# Aldo-keto reductase family 1 member D1 (Akr1d1), Rattus norvegicus

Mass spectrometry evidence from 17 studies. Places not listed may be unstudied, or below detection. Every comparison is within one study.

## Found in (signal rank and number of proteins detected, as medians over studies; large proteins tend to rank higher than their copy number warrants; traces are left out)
• primary hepatocytes: #36 of 2200 (1 study)
• liver: #150 of 3300 (13 studies, middle half 77 to 240)
• liver microtissues: #100 of 880 (1 study)
• kidney: #580 of 2900 (3 studies, 560 to 1700)

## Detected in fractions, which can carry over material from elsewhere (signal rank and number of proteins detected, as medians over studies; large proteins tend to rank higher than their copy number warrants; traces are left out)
• primary hepatocytes, culture medium: #120 of 720 (1 study)
• liver, microsomes: #520 of 5400 (1 study)

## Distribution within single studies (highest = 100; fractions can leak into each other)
• liver 100, kidney 14, skeletal muscle 1, lung 1

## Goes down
• pregnancy (day 18 of gestation) vs non-pregnant — liver of adult female Wistar rats — 1.8× (n=7)

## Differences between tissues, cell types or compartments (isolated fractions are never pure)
• brain vs liver — Rattus norvegicus — quantified only in liver (n=3)
• kidney vs lung — Rattus norvegicus — 33× higher (n=8, technical repeats)
• liver vs brain — Rattus norvegicus — quantified only in liver (n=8, technical repeats)
• testis vs liver — Rattus norvegicus — quantified only in liver (n=3)